== PF3D7_1340300 (Nucleolar complex protein 2, putative) in Plasmodium falciparum ==

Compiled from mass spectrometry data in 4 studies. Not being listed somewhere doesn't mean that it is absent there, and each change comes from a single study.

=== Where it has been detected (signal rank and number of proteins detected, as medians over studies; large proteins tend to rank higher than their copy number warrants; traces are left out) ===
gametocytes [rank 1000 of 4300 (1 study)]
cultured cells [rank 1100 of 3800 (2 studies, 760 to 1500)]
asexual blood stage (Plasmodium falciparum with Homo sapiens) [rank 2300 of 5900 (1 study)]

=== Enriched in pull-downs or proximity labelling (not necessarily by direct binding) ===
GFP-trap pull-downs from nuclear extract of mixed-stage asexual Plasmodium falciparum 3D7 parasites | PHD2-GFP pull-down vs control beads | 2-fold (n=4)